## Human plasma metabolites (negative-ion mode) in head and neck squamous cell carcinoma before neoadjuvant SBRT plus anti-PD-L1

Blood plasma was taken from patients with HPV-unrelated, p16-negative head and neck squamous cell carcinoma before they received stereotactic body radiotherapy together with one dose of durvalumab, an antibody that blocks PD-L1 and releases the brake on T cells, ahead of surgery. These patients were later classed as responders on the basis of their pathological response. Small molecules were extracted with methanol, acetonitrile and water and measured by liquid chromatography-mass spectrometry in negative-ion mode.

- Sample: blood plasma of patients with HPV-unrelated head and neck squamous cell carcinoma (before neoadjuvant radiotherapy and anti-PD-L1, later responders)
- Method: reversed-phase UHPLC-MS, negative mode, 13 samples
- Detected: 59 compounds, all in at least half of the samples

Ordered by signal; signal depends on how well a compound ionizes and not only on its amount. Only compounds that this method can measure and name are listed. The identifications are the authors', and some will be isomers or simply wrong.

- Lactic acid
- Phosphate
- Palmitic acid
- FA 18:1
- Uric acid
- Pyruvic acid
- Glucose
- Linoleic acid
- Stearic acid
- Dehydroascorbic acid
- Glutamic acid
- Glutamine
- FA 16:1
- 2-Hydroxyglutaric acid or Citramalic acid
- Myristic acid
- Aspartic acid
- IDP
- Taurine
- Malic acid
- Hypoxanthine
- FA 18:3
- Glyceraldehyde 3-phosphate or Dihydroxyacetone phosphate
- Threonine
- Lauric acid
- Cystine
- 5,6-Dihydrothymine
- 2-Oxoglutaric acid
- Pelargonic acid
- FA 20:4
- Ribose
- Succinic acid
- gamma-Glutamylglutamine
- Pyrophosphate
- Oxaloacetic acid
- Docosahexaenoic acid
- Capric acid
- Asparagine
- 2-Phosphoglyceric acid or 3-Phosphoglyceric acid
- Ascorbic acid
- Inosine
- Heptanoic acid
- Caprylic acid
- S1P
- N-Succinyl-glutamate 5-semialdehyde
- Dihomo-gamma-linolenic acid
- Bilirubin
- Arabitol
- Docosapentaenoic acid
- Cysteine
- Xanthine
- Fructose 1,6-bisphosphate
- Indolepyruvic acid
- N-Acetylneuraminic acid
- S-Glutathionylcysteine
- EPA
- Ribose 1-phosphate
- Sphinganine 1-phosphate
- Maltose
- FA 14:1

Lactate, inorganic phosphate, free fatty acids such as palmitate, oleate (FA 18:1), linoleate and stearate, and urate lead the list, which is typical of circulating plasma. Pyruvate, glucose, glutamate and glutamine also rank high. Negative-ion detection favours acids, so the ordering reflects signal in this mode rather than concentration.